# Mus musculus Q3U7U4 – Transmembrane protein C1orf162 homolog

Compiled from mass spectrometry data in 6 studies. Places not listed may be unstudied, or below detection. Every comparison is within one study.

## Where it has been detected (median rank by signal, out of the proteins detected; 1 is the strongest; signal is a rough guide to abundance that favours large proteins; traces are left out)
mast cells [#2800 of 6600 (1 study)]
microglia [#4800 of 7700 (2 studies, 3700 to 5900)]

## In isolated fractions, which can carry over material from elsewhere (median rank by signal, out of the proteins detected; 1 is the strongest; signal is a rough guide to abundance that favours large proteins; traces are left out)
M1 myeloid leukemia cells, cell surface [#220 of 800 (1 study)]

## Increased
cultured primary mouse mast cells; IL-4 vs untreated: 1.8× (n=4)
cultured primary mouse mast cells; IgE and IL-4 vs untreated: 2.5× (n=4)
cultured primary mouse mast cells; IL-4 and IL-33 vs untreated: 1.6× (n=4)

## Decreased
tibial bone marrow of adult male C57BL/6JCrl mice; adenine-induced chronic kidney disease vs control diet, both vehicle-treated: 2.5× (n=5)
membrane fraction of bone marrow cells from INR leukemic mice co-cultured with bone marrow endothelial cells; Compound 27 Elovl1 inhibitor (7 days) vs vehicle: 2× (n=3)
cell-surface proteins captured from mouse M1 myeloid leukemia cells; MARCH1 overexpression vs control vector: 1.8× (n=5)